Title: H3Y2, Histone H3.X in Homo sapiens

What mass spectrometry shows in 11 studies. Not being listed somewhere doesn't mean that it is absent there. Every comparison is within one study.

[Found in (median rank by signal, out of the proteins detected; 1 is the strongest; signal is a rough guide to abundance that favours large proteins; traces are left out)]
- urinary bladder; #490 of 1600 (1 study)
- CD4+CCR6+ T cells; #1200 of 5000 (1 study)
- decidua; #740 of 1900 (1 study)
- iPSC-derived neural cells; #1700 of 8300 (1 study)
- chorionic villi; #1000 of 1500 (1 study)
- U937 cells; #2800 of 6800 (2 studies, 2300 to 3200)
- SW620 cells; #3400 of 7200 (1 study)
- SNU-C5 cells (Homo sapiens with Escherichia coli); #4000 of 9100 (1 study)
- SNU-C5 cells; #4200 of 8000 (1 study)

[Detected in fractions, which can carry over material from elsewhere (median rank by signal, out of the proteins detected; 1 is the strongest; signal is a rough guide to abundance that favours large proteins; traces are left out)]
- LNCaP cells, extracellular vesicles; #24 of 3800 (1 study)
- PC-3 cells, extracellular vesicles; #89 of 3600 (1 study)

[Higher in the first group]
- iPSC 201B7 vs parental dermal fibroblasts, in human induced pluripotent stem cells 201B7 vs human dermal fibroblasts HDF1388 in culture: quantified only in iPSC (n=3)
- DON vs untreated, in human U937 promonocytic cells: 1.3x (n=3)
- DON plus prostratin vs untreated, in human U937 promonocytic cells: 1.3x (n=3)